**YWHAZ (14-3-3 protein zeta/delta), Ovis aries**

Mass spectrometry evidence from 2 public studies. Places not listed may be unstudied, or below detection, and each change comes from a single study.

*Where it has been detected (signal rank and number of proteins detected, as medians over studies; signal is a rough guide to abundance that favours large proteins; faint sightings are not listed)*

lymphatic muscle cells — rank 120 of 770 (1 study)

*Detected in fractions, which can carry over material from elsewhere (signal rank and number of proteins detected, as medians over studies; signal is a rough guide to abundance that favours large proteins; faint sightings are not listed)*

amniotic epithelial cells, microvesicle-depleted culture medium — rank 49 of 2100 (1 study)
amniotic epithelial cells, culture medium — rank 220 of 2400 (1 study)